**Transcriptional regulator, RpiR family (PP_5350) in Pseudomonas putida [Q88C33]**

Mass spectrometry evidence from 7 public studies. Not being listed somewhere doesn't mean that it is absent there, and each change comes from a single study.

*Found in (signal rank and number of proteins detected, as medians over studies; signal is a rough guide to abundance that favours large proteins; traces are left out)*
- cultured cells; rank 1400 of 2600 (5 studies, 1400 to 2000)

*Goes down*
- Pseudomonas putida KT2440 engineered strain 2595; 24 h vs 8 h in deepwell plates: quantified only in deepwell 8 h (n=3)
- Pseudomonas putida KT2440 CRISPRi strains engineered for isoprenol production; CRISPRi PP_0751+PP_0814+PP_4189 vs control strain: 3.8× (n=3)